Mus musculus Pfkm – ATP-dependent 6-phosphofructokinase, muscle type (entries 1 to 219 of 439)

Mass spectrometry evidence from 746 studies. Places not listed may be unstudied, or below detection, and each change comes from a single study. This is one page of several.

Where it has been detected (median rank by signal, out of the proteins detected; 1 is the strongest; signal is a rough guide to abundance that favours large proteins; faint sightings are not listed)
• muscle: #28 of 3500 (3 studies, 25 to 42)
• quadriceps muscle: #33 of 3100 (3 studies, 24 to 50)
• rectus femoris muscle: #31 of 2700 (1 study)
• triceps brachii muscle: #31 of 2000 (1 study)
• extensor digitorum longus muscle: #41 of 3400 (2 studies, 34 to 48)
• diaphragm: #60 of 6100 (1 study)
• gastrocnemius muscle: #40 of 2300 (8 studies, middle half 37 to 49)
• skeletal muscle: #52 of 3000 (18 studies, middle half 33 to 74)
• tibialis anterior muscle: #46 of 1900 (4 studies, 32 to 58)
• midbrain: #96 of 5100 (1 study)
• flexor digitorum brevis muscle: #61 of 1700 (1 study)
• corpus callosum: #110 of 5100 (2 studies, 100 to 120)
• forebrain: #110 of 4700 (2 studies, 100 to 120)
• right atrium: #120 of 5500 (2 studies, 74 to 170)
• left atrium: #120 of 5300 (2 studies, 81 to 160)
• thalamus: #140 of 5200 (2 studies, 130 to 160)
• prefrontal cortex: #150 of 5600 (4 studies, 82 to 290)
• cortico-hippocampal neurons: #130 of 3800 (1 study)
• soleus muscle: #110 of 2700 (9 studies, middle half 89 to 120)
• heart infarct border zone: #120 of 2900 (1 study)
• cerebral cortex: #150 of 4400 (16 studies, middle half 130 to 250)
• ventral tegmental area: #130 of 3200 (1 study)
• brain: #160 of 4300 (47 studies, middle half 110 to 240)
• medial prefrontal cortex: #120 of 2400 (1 study)
• cortex: #130 of 2500 (5 studies, 43 to 190)
• cultured hippocampal neurons: #180 of 4400 (1 study)
• hippocampus: #170 of 4100 (48 studies, middle half 130 to 260)
• muscle-tendon junction: #160 of 3400 (1 study)
• olfactory bulb: #170 of 3600 (3 studies, 160 to 260)
• striatum: #200 of 4700 (11 studies, middle half 160 to 240)
• motor cortex: #130 of 2100 (1 study)
• hypothalamus: #180 of 3900 (9 studies, middle half 130 to 290)
• left ventricle: #200 of 4600 (7 studies, 94 to 490)
• right ventricle: #210 of 4800 (4 studies, 97 to 470)
• heart: #180 of 3300 (39 studies, middle half 120 to 220)
• heart left ventricle: #160 of 2500 (8 studies, middle half 140 to 210)
• cardiomyocytes: #130 of 1600 (4 studies, 94 to 140)
• spinal cord: #190 of 3300 (6 studies, 120 to 480)
• cerebellum: #200 of 3500 (12 studies, middle half 160 to 270)
• hippocampal slice culture: #140 of 1800 (1 study)
• mixed forebrain culture: #210 of 3300 (1 study)
• tendon: #220 of 3600 (1 study)
• suprachiasmatic nucleus: #150 of 1500 (1 study)
• Purkinje cells: #200 of 2600 (1 study)
• ventral mesencephalon: #150 of 1500 (1 study)
• cortical astrocytes: #250 of 3900 (2 studies, 180 to 320)
• hippocampal CA pyramidal cell layer: #250 of 3800 (1 study)
• medial forebrain bundle: #160 of 1500 (1 study)
• frontal cortex: #290 of 4200 (3 studies, 230 to 360)
• hippocampal graft (Homo sapiens with Mus musculus): #390 of 7600 (1 study)
• skeletal muscle fibers: #180 of 1500 (3 studies, 140 to 190)
• astrocytes: #380 of 6800 (2 studies, 310 to 450)
• caudate putamen: #180 of 1500 (1 study)
• forebrain excitatory neurons: #340 of 4700 (1 study)
• dentate gyrus granule cell layer: #320 of 3700 (1 study)
• brainstem: #310 of 3300 (1 study)
• nucleus accumbens: #230 of 1700 (4 studies, 110 to 450)
• dorsal root ganglion: #540 of 7900 (3 studies, 220 to 570)
• thoracic aorta: #540 of 7900 (1 study)
• hippocampal neurons: #530 of 7300 (2 studies, 510 to 550)
• primary neurons: #470 of 5000 (2 studies, 340 to 600)
• circle of Willis: #420 of 4000 (1 study)
• spinal cord stem cell cultures: #480 of 4900 (1 study)
• dentate gyrus: #440 of 3800 (2 studies, 370 to 510)
• cardiac outflow tract: #580 of 6200 (1 study)
• neural retina: #610 of 6200 (2 studies, 450 to 760)
• peripheral nerve: #420 of 2900 (1 study)
• nucleus pulposus: #500 of 4300 (1 study)
• brown adipose tissue: #480 of 3800 (12 studies, middle half 360 to 770)
• sciatic nerve: #590 of 5500 (6 studies, 320 to 900)
• embryonic heart ventricle: #180 of 500 (1 study)
• iKras PDAC cells: #580 of 5100 (1 study)
• retina: #520 of 3800 (14 studies, middle half 300 to 810)
• sperm: #560 of 4200 (3 studies, 370 to 860)
• NSC-34 cells: #690 of 6300 (1 study)
• C2C12 myotubes: #530 of 3700 (4 studies, 160 to 1000)
• cortical neurons: #620 of 5100 (8 studies, middle half 300 to 900)
• B16-F10 cells: #760 of 7400 (1 study)
• spinal cord neural stem cells: #660 of 5400 (1 study)
• MH22a cells: #720 of 6300 (1 study)
• forepaw: #540 of 3500 (1 study)
• cortical cultures (Mus musculus with Human alphaherpesvirus 1): #610 of 4100 (1 study)
• blood plasma: #360 of 1400 (3 studies, 190 to 990)
• lung fibroblasts: #820 of 7100 (1 study)
• embryo head: #850 of 7400 (1 study)
• cerebral microvessels: #470 of 2300 (1 study)
• inhibitory forebrain neurons: #610 of 3800 (1 study)
• large intestine: #850 of 7300 (1 study)
• NCU10K cells: #610 of 3600 (1 study)
• reticulocytes: #460 of 2000 (1 study)
• pancreatic cancer cells: #900 of 7100 (1 study)
• bone marrow: #720 of 4400 (4 studies, 210 to 910)
• aortic root: #540 of 2400 (1 study)
• MIN6 cells: #830 of 5600 (2 studies, 740 to 920)
• back skin: #670 of 3600 (1 study)
• GT1-7 cells: #680 of 3700 (1 study)
• round spermatids: #900 of 6100 (2 studies)
• muscle stem cells: #880 of 5900 (2 studies, 340 to 1400)
• E0771 cells: #900 of 6000 (1 study)
• cortical cultures: #770 of 4200 (1 study)
• neuroblastoma tumor: #1100 of 8200 (2 studies, 740 to 1400)
• kidney glomerulus: #1100 of 8800 (1 study)
• testis: #880 of 5200 (9 studies, middle half 500 to 980)
• hepatocytes: #1100 of 7600 (3 studies, 890 to 3100)
• glomeruli: #1200 of 9700 (1 study)
• subcutaneous adipose tissue: #990 of 6200 (2 studies, 230 to 1700)
• blood progenitor cells: #1100 of 8300 (1 study)
• pancreatic islets: #960 of 5700 (6 studies, 490 to 2600)
• gonadal adipose tissue: #1000 of 6400 (1 study)
• stomach: #1100 of 7700 (3 studies, 700 to 1800)
• subcutaneous white adipose tissue: #1000 of 6100 (3 studies, 960 to 1900)
• Pfa1 cells: #850 of 4100 (1 study)
• aorta: #820 of 3600 (5 studies, 580 to 1600)
• adipose tissue: #1100 of 6500 (1 study)
• cancer-associated fibroblasts: #1000 of 5500 (1 study)
• B16 cells: #1100 of 5600 (1 study)
• retinal progenitor cells: #1000 of 4700 (1 study)
• LLC cells: #1100 of 5500 (1 study)
• submandibular gland: #930 of 3900 (1 study)
• small mesenteric artery: #490 of 1100 (1 study)
• middle cerebral artery: #500 of 1100 (1 study)
• kidney: #1200 of 5500 (22 studies, middle half 860 to 1300)
• skin fibroblasts: #1100 of 5400 (1 study)
• embryonic cerebral cortex: #1200 of 6200 (2 studies, 840 to 1600)
• hematopoietic progenitor cells: #1300 of 6600 (1 study)
• skin: #810 of 2600 (3 studies, 620 to 1700)
• calvarial osteoblasts: #1100 of 4800 (1 study)
• immortalized bone marrow-derived macrophages: #1200 of 5100 (3 studies, 280 to 3000)
• spinal cord macrophages: #1500 of 8400 (1 study)
• mesangial cells: #980 of 3500 (1 study)
• proximal colon: #1300 of 5900 (1 study)
• distal colon: #1300 of 6000 (1 study)
• fibroblasts: #1300 of 6400 (2 studies, 850 to 1800)
• cortical GFP-negative cells: #1100 of 3900 (2 studies, 800 to 1300)
• neocortex: #1200 of 5100 (1 study)
• brain endothelial cells: #1100 of 4300 (5 studies, 620 to 1900)
• NIH-3T3 cells: #1200 of 4900 (7 studies, 720 to 2000)
• neural progenitor cells: #1200 of 4600 (2 studies, 570 to 1800)
• N9 microglia: #1400 of 6300 (1 study)
• neural stem cells: #1100 of 3600 (4 studies, 300 to 2000)
• cochlea: #630 of 1300 (1 study)
• kidney tubules: #1400 of 6100 (2 studies, 1200 to 1500)
• ML-1 cells: #1500 of 7000 (1 study)
• bEnd.3 cells: #1300 of 5300 (2 studies)
• C2C12 cells: #1400 of 6100 (2 studies, 1300 to 1600)
• mini-oocytes: #1400 of 6000 (1 study)
• podocytes: #1400 of 5500 (2 studies, 1300 to 1400)
• tail tendon: #920 of 2300 (1 study)
• AML cells: #1400 of 5600 (1 study)
• lymph node T cells: #1600 of 7000 (1 study)
• lung tumor: #1400 of 5500 (1 study)
• prostate: #1100 of 3100 (2 studies, 820 to 1300)
• thymus: #1700 of 7800 (3 studies, 1700 to 2900)
• lung tumor-derived cells: #840 of 1800 (1 study)
• cerebrospinal fluid: #890 of 2000 (2 studies, 670 to 1100)
• primary myoblasts: #1500 of 6000 (1 study)
• lung: #1500 of 6000 (16 studies, middle half 1200 to 1800)
• 3T3-L1 adipocytes: #1100 of 3000 (1 study)
• superior mesenteric artery: #980 of 2400 (1 study)
• Th2 cells: #1700 of 7200 (2 studies, 1400 to 1900)
• ileum: #1600 of 6100 (1 study)
• lung adenocarcinoma cells: #1500 of 5500 (1 study)
• paw skin: #1700 of 6900 (2 studies, 730 to 2700)
• cytotoxic T cells: #1700 of 6600 (5 studies, 760 to 3700)
• Y1 cells: #1200 of 3400 (1 study)
• Neuro-2a cells: #1500 of 5200 (4 studies, 900 to 2000)
• Th17 cells: #1600 of 6000 (1 study)
• Pfa1 embryonic fibroblasts: #920 of 1900 (1 study)
• somites: #1900 of 7500 (1 study)
• anterior presomitic mesoderm: #1900 of 7500 (1 study)
• colon (Mus musculus with Citrobacter rodentium): #1600 of 4700 (1 study)
• BV-2 cells: #1800 of 6000 (5 studies, 1400 to 3100)
• oocytes: #1200 of 2900 (2 studies, 900 to 1500)
• MEF cells: #1600 of 5100 (1 study)
• Hepa 1-6 cells: #2000 of 7800 (1 study)
• RAW264.7 cells (Mus musculus with Streptococcus suis): #1200 of 2800 (1 study)
• blood myeloid cells: #1800 of 6000 (1 study)
• lens fiber cells: #1100 of 2300 (1 study)
• pericytes: #1700 of 5000 (1 study)
• epididymal white adipose tissue: #1700 of 5500 (4 studies, 410 to 2300)
• granulosa cells: #1400 of 3200 (1 study)
• tenocytes: #1900 of 6200 (1 study)
• posterior presomitic mesoderm: #2100 of 7400 (1 study)
• late 2-cell embryo: #1800 of 5200 (2 studies, 1500 to 2000)
• liver sinusoidal endothelial cells: #2000 of 6500 (1 study)
• ovary: #2100 of 6900 (2 studies, 1800 to 2300)
• spleen: #2200 of 7800 (8 studies, middle half 1200 to 3100)
• bone marrow inflammatory monocytes: #2000 of 6700 (1 study)
• full-grown oocytes: #1600 of 4200 (1 study)
• AML12 cells: #1600 of 4100 (3 studies, 1500 to 2000)
• embryonic fibroblasts: #1800 of 5000 (23 studies, middle half 1200 to 2100)
• head: #1900 of 5800 (1 study)
• alveolar type 2 cells: #1600 of 3700 (1 study)
• cortical projection neurons: #990 of 1400 (1 study)
• Ba/F3 cells: #1900 of 5300 (2 studies, 1800 to 2000)
• sublingual gland: #1600 of 3900 (1 study)
• reprogrammed hepatocytes: #1600 of 3800 (1 study)
• late 1-cell embryo: #1900 of 5200 (2 studies, 1700 to 2200)
• MII oocytes: #1900 of 5200 (2 studies, 1600 to 2300)
• spermatogonia: #2100 of 5900 (2 studies)
• lymph node fibroblastic reticular cells: #1400 of 2800 (1 study)
• TtT/GF cells: #1200 of 2000 (1 study)
• LM3 cells: #2100 of 5800 (1 study)
• visceral adipose tissue: #2200 of 6300 (2 studies, 2000 to 2400)
• ear dermis: #1200 of 2000 (1 study)
• liver endothelial cells: #1800 of 4100 (1 study)
• pelvis: #2200 of 6100 (1 study)
• embryonic stem cells: #2000 of 5000 (19 studies, middle half 1500 to 2300)
• gastric epithelial cells: #1900 of 4400 (1 study)
• mIMCD-3 cells: #2000 of 5100 (2 studies, 1900 to 2200)
• gastruloids: #2000 of 5000 (1 study)
• saliva: #1400 of 2200 (1 study)
• liver: #2100 of 5300 (60 studies, middle half 1400 to 2600)
• bone marrow-derived macrophages: #2300 of 6300 (6 studies, 460 to 3400)
• microglia: #2200 of 5600 (10 studies, middle half 1400 to 2700)
• CGR8 cells: #2300 of 6000 (1 study)
• glomerular endothelial cells: #1900 of 4000 (1 study)
• glomerulus: #2000 of 4200 (3 studies, 780 to 2700)
• pancreas: #2600 of 7400 (2 studies, 2200 to 3000)